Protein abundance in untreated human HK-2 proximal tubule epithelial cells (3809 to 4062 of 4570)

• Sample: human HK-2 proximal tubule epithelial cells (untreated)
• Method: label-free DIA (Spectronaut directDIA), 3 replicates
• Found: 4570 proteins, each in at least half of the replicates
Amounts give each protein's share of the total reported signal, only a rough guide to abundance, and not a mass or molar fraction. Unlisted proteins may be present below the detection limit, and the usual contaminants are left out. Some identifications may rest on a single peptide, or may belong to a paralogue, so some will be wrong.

Rank,Gene,Name,Abundance (ppm),Detected in
3809,ZMYM2,Zinc finger MYM-type protein 2,21,3/3
3810,CWC22,Pre-mRNA-splicing factor CWC22 homolog,21,3/3
3811,ARID2,AT-rich interactive domain-containing protein 2,21,3/3
3812,PLA2G4A,Cytosolic phospholipase A2,21,3/3
3813,MTMR12,Myotubularin-related protein 12,21,3/3
3814,SUN2,SUN domain-containing protein 2,21,3/3
3815,COA7,Cytochrome c oxidase assembly factor 7,21,3/3
3816,MTRF1L,"Peptide chain release factor 1-like, mitochondrial",21,3/3
3817,NPEPL1,Probable aminopeptidase NPEPL1,21,3/3
3818,MAP3K7,Mitogen-activated protein kinase kinase kinase 7,21,3/3
3819,SCGB1D1,Secretoglobin family 1D member 1,21,3/3
3820,FAM76B,Protein FAM76B,21,3/3
3821,OPA3,Optic atrophy 3 protein,21,3/3
3822,EIF5A2,Eukaryotic translation initiation factor 5A-2,21,2/3
3823,GOLM1,Golgi membrane protein 1,21,3/3
3824,MECP2,Methyl-CpG-binding protein 2,21,3/3
3825,KIF1B,Kinesin-like protein KIF1B,21,2/3
3826,INIP,SOSS complex subunit C,21,3/3
3827,CDC42BPG,Serine/threonine-protein kinase MRCK gamma,21,3/3
3828,ARF4,ADP-ribosylation factor 4,21,3/3
3829,DNM3,Dynamin-3,21,3/3
3830,MED15,Mediator of RNA polymerase II transcription subunit 15,21,3/3
3831,MRPL45,Large ribosomal subunit protein mL45,21,3/3
3832,UTP20,Small subunit processome component 20 homolog,21,3/3
3833,TMEM209,Transmembrane protein 209,21,3/3
3834,GNA14/GNA11,Guanine nucleotide-binding protein subunit alpha-14,21,3/3
3835,ST6GALNAC1,"Alpha-N-acetylgalactosaminide alpha-2,6-sialyltransferase 1",21,3/3
3836,MRPS7,Small ribosomal subunit protein uS7m,21,3/3
3837,ISCA1,"Iron-sulfur cluster assembly 1 homolog, mitochondrial",21,3/3
3838,FAM91A1,Protein FAM91A1,21,3/3
3839,EIF4G3,Eukaryotic translation initiation factor 4 gamma 3,21,2/3
3840,ADAM17,Disintegrin and metalloproteinase domain-containing protein 17,21,3/3
3841,KIAA1217,Sickle tail protein homolog,20,3/3
3842,NUBP1,Cytosolic Fe-S cluster assembly factor NUBP1,20,3/3
3843,NOP9,Nucleolar protein 9,20,3/3
3844,TAX1BP1,Tax1-binding protein 1,20,3/3
3845,BRPF1,Peregrin,20,3/3
3846,EPS15,Epidermal growth factor receptor substrate 15,20,3/3
3847,ASS1,Argininosuccinate synthase,20,3/3
3848,NSA2,Ribosome biogenesis protein NSA2 homolog,20,3/3
3849,PBX2/PBX3/PBX4,Pre-B-cell leukemia transcription factor 2,20,3/3
3850,TPPP3,Tubulin polymerization-promoting protein family member 3,20,3/3
3851,ANAPC16,Anaphase-promoting complex subunit 16,20,2/3
3852,ITGAV,Integrin alpha-V,20,3/3
3853,EIF2B2,Translation initiation factor eIF2B subunit beta,20,3/3
3854,PSMC3IP,Homologous-pairing protein 2 homolog,20,2/3
3855,ZC3H15,Zinc finger CCCH domain-containing protein 15,20,3/3
3856,SPAG17,Sperm-associated antigen 17,20,3/3
3857,ARIH2,E3 ubiquitin-protein ligase ARIH2,20,3/3
3858,ANKLE2,Ankyrin repeat and LEM domain-containing protein 2,20,3/3
3859,MAP1LC3B2/MAP1LC3B,Microtubule-associated protein 1 light chain 3 beta 2,20,3/3
3860,SORBS3,Vinexin,20,3/3
3861,SH3BP4,SH3 domain-binding protein 4,20,3/3
3862,MAPK8IP3,C-Jun-amino-terminal kinase-interacting protein 3,20,3/3
3863,RBM45,RNA-binding protein 45,20,3/3
3864,ERAP1,Endoplasmic reticulum aminopeptidase 1,20,3/3
3865,UBAC1,Ubiquitin-associated domain-containing protein 1,20,3/3
3866,LTBP3,Latent-transforming growth factor beta-binding protein 3,20,2/3
3867,RGS10,Regulator of G-protein signaling 10,20,3/3
3868,ZNF24,Zinc finger protein 24,20,3/3
3869,MRPS14,Small ribosomal subunit protein uS14m,20,3/3
3870,TMEM9B,Transmembrane protein 9B,20,3/3
3871,NBAS,NBAS subunit of NRZ tethering complex,20,3/3
3872,KIF1C,Kinesin-like protein KIF1C,20,3/3
3873,EPS8,Epidermal growth factor receptor kinase substrate 8,20,3/3
3874,TRABD,TraB domain-containing protein,20,2/3
3875,KPNA2,Importin subunit alpha-1,20,3/3
3876,PARVA,Alpha-parvin,20,3/3
3877,SNCA/SNCB,Alpha-synuclein,20,3/3
3878,NCK2,Cytoplasmic protein NCK2,20,3/3
3879,ASPH,Aspartyl/asparaginyl beta-hydroxylase,20,3/3
3880,NDC80,Kinetochore protein NDC80 homolog,20,3/3
3881,SEPTIN14,Septin-14,20,3/3
3882,MOB1A,MOB kinase activator 1A,20,3/3
3883,RRP8,Ribosomal RNA-processing protein 8,20,3/3
3884,RUNX1,Runt-related transcription factor 1,20,3/3
3885,PRKD2,Serine/threonine-protein kinase D2,20,3/3
3886,MAN1A2,"Mannosyl-oligosaccharide 1,2-alpha-mannosidase IB",20,3/3
3887,PHF14,PHD finger protein 14,20,2/3
3888,UBR2,E3 ubiquitin-protein ligase UBR2,20,3/3
3889,MED10,Mediator of RNA polymerase II transcription subunit 10,20,3/3
3890,GPN3,GPN-loop GTPase 3,20,2/3
3891,HAUS3,HAUS augmin-like complex subunit 3,20,3/3
3892,NCCRP1,F-box only protein 50,20,3/3
3893,TMEM63B,Mechanosensitive cation channel TMEM63B,20,3/3
3894,STIM1,Stromal interaction molecule 1,20,3/3
3895,PPP1R14B,Protein phosphatase 1 regulatory subunit 14B,19,3/3
3896,IRF2,Interferon regulatory factor 2,19,3/3
3897,SCGB1D2,Secretoglobin family 1D member 2,19,3/3
3898,TAF5,Transcription initiation factor TFIID subunit 5,19,3/3
3899,ABCG2,Broad substrate specificity ATP-binding cassette transporter ABCG2,19,3/3
3900,GORASP2,Golgi reassembly-stacking protein 2,19,3/3
3901,TLE5,TLE family member 5,19,3/3
3902,TRAPPC8,Trafficking protein particle complex subunit 8,19,3/3
3903,LRRC8A,Volume-regulated anion channel subunit LRRC8A,19,3/3
3904,PCMTD2,Protein-L-isoaspartate O-methyltransferase domain-containing protein 2,19,3/3
3905,MAP3K2,Mitogen-activated protein kinase kinase kinase 2,19,3/3
3906,MOB2,MOB kinase activator 2,19,3/3
3907,TRIM56,E3 ubiquitin-protein ligase TRIM56,19,3/3
3908,LIN54,Protein lin-54 homolog,19,3/3
3909,POLR2J,DNA-directed RNA polymerase II subunit RPB11-a,19,3/3
3910,MRPS9,Small ribosomal subunit protein uS9m,19,3/3
3911,RBBP6,E3 ubiquitin-protein ligase RBBP6,19,3/3
3912,OSBPL1A,Oxysterol-binding protein-related protein 1,19,3/3
3913,MBTPS1,Membrane-bound transcription factor site-1 protease,19,3/3
3914,BARGIN/SH3BP1,Bargin,19,3/3
3915,PPP1R10,Serine/threonine-protein phosphatase 1 regulatory subunit 10,19,3/3
3916,ITPR2,"Inositol 1,4,5-trisphosphate-gated calcium channel ITPR2",19,3/3
3917,SEPTIN3,Neuronal-specific septin-3,19,3/3
3918,TACO1,Translational activator of cytochrome c oxidase 1,19,3/3
3919,ZBTB20,Zinc finger and BTB domain-containing protein 20,19,3/3
3920,PIGT,GPI-anchor transamidase component PIGT,19,3/3
3921,CDK19,Cyclin-dependent kinase 19,19,3/3
3922,MAPKAP1,Target of rapamycin complex 2 subunit MAPKAP1,19,3/3
3923,SMARCD1,SWI/SNF-related matrix-associated actin-dependent regulator of chromatin subfamily D member 1,19,3/3
3924,INTS5,Integrator complex subunit 5,19,3/3
3925,CDCA3,Cell division cycle-associated protein 3,19,3/3
3926,LPGAT1,Acyl-CoA:lysophosphatidylglycerol acyltransferase 1,19,3/3
3927,NHERF4,Na(+)/H(+) exchange regulatory cofactor NHE-RF4,19,3/3
3928,UBE4A,Ubiquitin conjugation factor E4 A,19,3/3
3929,H3-3A,Histone H3.3,19,3/3
3930,RIOK2,Serine/threonine-protein kinase RIO2,19,3/3
3931,RIPOR1,Rho family-interacting cell polarization regulator 1,19,3/3
3932,SYF2,Pre-mRNA-splicing factor SYF2,19,3/3
3933,KIF20A,Kinesin-like protein KIF20A,19,2/3
3934,SERPINB8,Serpin B8,19,3/3
3935,NFKBIB,NF-kappa-B inhibitor beta,19,3/3
3936,WDR18,WD repeat-containing protein 18,19,3/3
3937,MOV10,Helicase MOV-10,19,3/3
3938,FBXL15,F-box/LRR-repeat protein 15,19,3/3
3939,STON1,Stonin-1,19,3/3
3940,TBL1X,F-box-like/WD repeat-containing protein TBL1X,19,3/3
3941,ZNF281,Zinc finger protein 281,19,3/3
3942,OR51B2,Olfactory receptor 51B2,19,3/3
3943,NOSIP,Nitric oxide synthase-interacting protein,19,3/3
3944,DOK1,Docking protein 1,19,3/3
3945,OCIAD1,OCIA domain-containing protein 1,19,3/3
3946,ADAM10,Disintegrin and metalloproteinase domain-containing protein 10,19,3/3
3947,ALDH5A1,"Succinate-semialdehyde dehydrogenase, mitochondrial",19,3/3
3948,LACTB,"Serine beta-lactamase-like protein LACTB, mitochondrial",19,3/3
3949,COPS7A,COP9 signalosome complex subunit 7a,19,3/3
3950,INPP5F,Phosphatidylinositide phosphatase SAC2,19,3/3
3951,CNOT10,CCR4-NOT transcription complex subunit 10,19,3/3
3952,CCZ1B/CCZ1,Vacuolar fusion protein CCZ1 homolog B,19,3/3
3953,GALE,UDP-glucose 4-epimerase,19,2/3
3954,COMMD1,COMM domain-containing protein 1,18,3/3
3955,TAOK3,Serine/threonine-protein kinase TAO3,18,3/3
3956,GLCCI1,Glucocorticoid-induced transcript 1 protein,18,2/3
3957,MYO5C,Unconventional myosin-Vc,18,2/3
3958,STK38,Serine/threonine-protein kinase 38,18,3/3
3959,ATP2C1,Calcium-transporting ATPase type 2C member 1,18,2/3
3960,RAB11FIP1,Rab11 family-interacting protein 1,18,3/3
3961,NXT1,NTF2-related export protein 1,18,3/3
3962,MAPKAPK5,MAP kinase-activated protein kinase 5,18,3/3
3963,GEMIN8,Gem-associated protein 8,18,3/3
3964,NEXN,Nexilin,18,3/3
3965,NELFCD,Negative elongation factor C/D,18,3/3
3966,ANKFY1,Rabankyrin-5,18,3/3
3967,WWP2,NEDD4-like E3 ubiquitin-protein ligase WWP2,18,3/3
3968,TMEM160,Transmembrane protein 160,18,2/3
3969,BRD7,Bromodomain-containing protein 7,18,2/3
3970,KEAP1,Kelch-like ECH-associated protein 1,18,3/3
3971,PDSS2,All trans-polyprenyl-diphosphate synthase PDSS2,18,3/3
3972,GK/GK2,Glycerol kinase,18,3/3
3973,IRF2BP2,Interferon regulatory factor 2-binding protein 2,18,3/3
3974,NEDD4,E3 ubiquitin-protein ligase NEDD4,18,3/3
3975,MRPS12,Small ribosomal subunit protein uS12m,18,3/3
3976,MYO1D,Unconventional myosin-Id,18,3/3
3977,RAB4B,Ras-related protein Rab-4B,18,3/3
3978,MRPS17,Small ribosomal subunit protein uS17m,18,3/3
3979,NUBP2,Cytosolic Fe-S cluster assembly factor NUBP2,18,3/3
3980,YY2/YY1/ZFP42,Transcription factor YY2,18,3/3
3981,PARP2,Poly [ADP-ribose] polymerase 2,18,3/3
3982,ZNF706,Zinc finger protein 706,18,2/3
3983,IFT20,Intraflagellar transport protein 20 homolog,18,3/3
3984,UTP6,U3 small nucleolar RNA-associated protein 6 homolog,18,3/3
3985,DIP2B,Disco-interacting protein 2 homolog B,18,3/3
3986,THEM4,Acyl-coenzyme A thioesterase THEM4,18,3/3
3987,PHC1,Polyhomeotic-like protein 1,18,3/3
3988,ELOVL5,Very long chain fatty acid elongase 5,18,3/3
3989,ZGPAT,Zinc finger CCCH-type with G patch domain-containing protein,18,2/3
3990,ARL6IP1,ADP-ribosylation factor-like protein 6-interacting protein 1,18,3/3
3991,GOLGA5,Golgin subfamily A member 5,18,3/3
3992,PRR12,Proline-rich protein 12,18,3/3
3993,PLCB4,"1-phosphatidylinositol 4,5-bisphosphate phosphodiesterase beta-4",18,3/3
3994,HSPA14,Heat shock 70 kDa protein 14,18,3/3
3995,UXS1,UDP-glucuronic acid decarboxylase 1,18,3/3
3996,UPRT,Uracil phosphoribosyltransferase homolog,18,3/3
3997,KIDINS220,Kinase D-interacting substrate of 220 kDa,18,3/3
3998,CGNL1,Cingulin-like protein 1,18,3/3
3999,SLPI,Antileukoproteinase,18,3/3
4000,IL26,Interleukin-26,18,3/3
4001,PCID2,PCI domain-containing protein 2,18,3/3
4002,UQCR10,Cytochrome b-c1 complex subunit 9,18,3/3
4003,ANKS1A,Ankyrin repeat and SAM domain-containing protein 1A,18,3/3
4004,WDR45B,WD repeat domain phosphoinositide-interacting protein 3,18,3/3
4005,CC2D1B,Coiled-coil and C2 domain-containing protein 1B,18,3/3
4006,SDF4,45 kDa calcium-binding protein,17,3/3
4007,CTDP1,RNA polymerase II subunit A C-terminal domain phosphatase,17,3/3
4008,IGSF8,Immunoglobulin superfamily member 8,17,3/3
4009,TMLHE,"Trimethyllysine dioxygenase, mitochondrial",17,3/3
4010,WDR83,WD repeat domain-containing protein 83,17,3/3
4011,CIP2A,Protein CIP2A,17,3/3
4012,KLHL11,Kelch-like protein 11,17,2/3
4013,TDG,G/T mismatch-specific thymine DNA glycosylase,17,3/3
4014,ARHGAP5,Rho GTPase-activating protein 5,17,3/3
4015,RCOR3,REST corepressor 3,17,3/3
4016,TCF20,Transcription factor 20,17,3/3
4017,TRIM3,Tripartite motif-containing protein 3,17,3/3
4018,PREB,Guanine nucleotide-exchange factor SEC12,17,3/3
4019,GALNT7,N-acetylgalactosaminyltransferase 7,17,3/3
4020,GPD1,"Glycerol-3-phosphate dehydrogenase [NAD(+)], cytoplasmic",17,3/3
4021,ZNF280C,Zinc finger protein 280C,17,3/3
4022,SCOC,Short coiled-coil protein,17,3/3
4023,SIDT2,SID1 transmembrane family member 2,17,3/3
4024,STAG1,Cohesin subunit SA-1,17,3/3
4025,RNF220,E3 ubiquitin-protein ligase RNF220,17,3/3
4026,PLBD2,Putative phospholipase B-like 2,17,3/3
4027,UTP25,U3 small nucleolar RNA-associated protein 25 homolog,17,3/3
4028,ARVCF,Splicing regulator ARVCF,17,3/3
4029,ATG5,Autophagy protein 5,17,3/3
4030,LYAR,Cell growth-regulating nucleolar protein,17,3/3
4031,SEPTIN4,Septin-4,17,3/3
4032,ZNF101,Zinc finger protein 101,17,2/3
4033,SCCPDH,Saccharopine dehydrogenase-like oxidoreductase,17,3/3
4034,PSMG3,Proteasome assembly chaperone 3,17,3/3
4035,ALKBH6,Probable RNA/DNA demethylase ALKBH6,17,2/3
4036,ANKRD13A,Ankyrin repeat domain-containing protein 13A,17,3/3
4037,TIAM1,Rho guanine nucleotide exchange factor TIAM1,17,2/3
4038,XPO4,Exportin-4,17,3/3
4039,VPS37B,Vacuolar protein sorting-associated protein 37B,17,3/3
4040,ING4,Inhibitor of growth protein 4,17,3/3
4041,MECR,"Enoyl-[acyl-carrier-protein] reductase, mitochondrial",17,3/3
4042,TRIR,Telomerase RNA component interacting RNase,17,3/3
4043,SEPTIN10,Septin-10,17,3/3
4044,SLMAP,Sarcolemmal membrane-associated protein,17,3/3
4045,METTL1,tRNA (guanine-N(7)-)-methyltransferase,17,3/3
4046,MIB2,E3 ubiquitin-protein ligase MIB2,17,3/3
4047,UBXN6,UBX domain-containing protein 6,17,3/3
4048,GYG2,Glycogenin-2,17,2/3
4049,GCA,Grancalcin,17,3/3
4050,KMT2A,Histone-lysine N-methyltransferase 2A,17,3/3
4051,RAB3IP,Rab-3A-interacting protein,17,3/3
4052,MPO,Myeloperoxidase,17,3/3
4053,DIS3L,DIS3-like exonuclease 1,17,3/3
4054,C1QBP,"Complement component 1 Q subcomponent-binding protein, mitochondrial",17,3/3
4055,PTOV1,Prostate tumor-overexpressed gene 1 protein,17,3/3
4056,PIAS4,E3 SUMO-protein ligase PIAS4,17,3/3
4057,MED13,Mediator of RNA polymerase II transcription subunit 13,17,3/3
4058,APPL2,DCC-interacting protein 13-beta,16,3/3
4059,EPN1,Epsin-1,16,3/3
4060,SMS,Spermine synthase,16,3/3
4061,BICDL1,BICD family-like cargo adapter 1,16,2/3
4062,FLT3,Receptor-type tyrosine-protein kinase FLT3,16,3/3